# queA S-adenosylmethionine:tRNA ribosyltransferase-isomerase, Clostridioides difficile [Q183N9]

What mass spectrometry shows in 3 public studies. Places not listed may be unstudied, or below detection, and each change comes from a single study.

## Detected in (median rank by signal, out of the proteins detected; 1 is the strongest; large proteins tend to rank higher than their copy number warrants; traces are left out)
  spores — no. 560 of 1100 (1 study)
  cultured cells — no. 760 of 1700 (2 studies, 720 to 810)
  cultured cells (Clostridioides difficile with Agathobacter rectalis) — no. 980 of 1700 (1 study)

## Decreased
  Clostridioides difficile 630 grown anaerobically in mGAM medium; co-culture with Agathobacter rectalis vs mono-culture: 1.6x (n=4)